Sus scrofa Calmodulin 1 (CALM2)

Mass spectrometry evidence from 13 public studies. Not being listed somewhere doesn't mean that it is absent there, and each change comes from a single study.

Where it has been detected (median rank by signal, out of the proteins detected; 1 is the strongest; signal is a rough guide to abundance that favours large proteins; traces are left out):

lung: rank 39 of 2400 (1 study)
longissimus dorsi muscle: rank 63 of 5100 (1 study)
lung lower lobe: rank 74 of 3200 (1 study)
lung upper lobe: rank 71 of 2900 (1 study)
airway leukocytes: rank 68 of 2400 (1 study)
jejunum: rank 83 of 1300 (1 study)
jejunum (Sus scrofa domesticus with Porcine epidemic diarrhea virus): rank 82 of 1300 (1 study)
skeletal muscle: rank 130 of 1900 (2 studies)
heart: rank 300 of 2400 (1 study)
heart left ventricle: rank 240 of 1300 (1 study)
pancreas: rank 640 of 6000 (1 study)
granulosa cells: rank 600 of 4300 (1 study)

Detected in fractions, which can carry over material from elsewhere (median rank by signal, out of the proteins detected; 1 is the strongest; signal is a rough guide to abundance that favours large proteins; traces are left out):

seminal plasma, extracellular vesicles: rank 59 of 1800 (1 study)
small intestine, decellularized extracellular matrix: rank 68 of 320 (1 study)
gastric parietal cells, tubulovesicles: rank 300 of 2400 (1 study)
gastric parietal cells, stimulation-associated vesicles: rank 340 of 2400 (1 study)

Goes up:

backfat of Ningxiang barrow pigs; 240 days vs 60 days of age: 1.6-fold (n=3)
backfat of Ningxiang barrow pigs; 360 days vs 60 days of age: 1.5-fold (n=3)
longissimus dorsi muscle of large-body Lijiang pigs; 6 months vs 0 months old, large-body Lijiang pigs: 1.6-fold (n=3)
longissimus dorsi muscle of small-body Lijiang pigs; 6 months vs 0 months old, small-body Lijiang pigs: 2.9-fold (n=3)